# Rhodotorula toruloides 50S ribosomal protein l17 (RHTO_05756)

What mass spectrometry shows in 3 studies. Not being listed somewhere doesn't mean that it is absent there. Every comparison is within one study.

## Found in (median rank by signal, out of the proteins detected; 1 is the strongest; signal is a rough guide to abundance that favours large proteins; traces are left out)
* cultured cells: no. 970 of 2800 (3 studies, 850 to 1000)

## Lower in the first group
* xylose vs glucose as sole carbon source — Rhodotorula toruloides CBS 14 cells grown in batch bioreactor cultures under nitrogen limitation — 1.7-fold (n=3)
* 120 h stationary phase vs 48 h exponential phase — Rhodotorula toruloides cells grown on xylose in batch bioreactors — 1.8-fold (n=3)
* 168 h late stationary phase vs 48 h exponential phase — Rhodotorula toruloides cells grown on xylose in batch bioreactors — 1.9-fold (n=3)